CAB3 – Chlorophyll a-b binding protein, chloroplastic, Glycine max [C6TLM4]

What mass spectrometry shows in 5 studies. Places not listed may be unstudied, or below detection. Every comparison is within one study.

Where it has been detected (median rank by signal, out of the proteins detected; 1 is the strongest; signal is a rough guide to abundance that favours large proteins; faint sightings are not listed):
  leaf | rank 22 of 1800 (4 studies, 4 to 330)
  leaf (Glycine max with Tetranychus urticae) | rank 23 of 840 (1 study)
  root | rank 1100 of 5500 (1 study)

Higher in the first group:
  leaves of soybean plants (Glycine max) | Tetranychus urticae infestation (21 days) vs not infested | 2.1-fold (n=3)